Eukaryotic translation initiation factor 5A (CAMPLR22A2D_LOCUS2580), Triticum aestivum [Q3S4I1]

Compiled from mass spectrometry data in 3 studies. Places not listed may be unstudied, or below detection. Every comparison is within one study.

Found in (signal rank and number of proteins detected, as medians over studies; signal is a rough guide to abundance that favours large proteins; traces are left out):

- root: #170 of 6100 (1 study)
- leaf: #160 of 4100 (1 study)
- wheat flour: #250 of 1900 (1 study)
- sourdough bread (microbial community with Triticum aestivum): #250 of 1800 (1 study)
- sourdough (microbial community with Triticum aestivum): #320 of 2500 (1 study)
- yeast bread (Triticum aestivum with Saccharomyces cerevisiae): #480 of 1400 (1 study)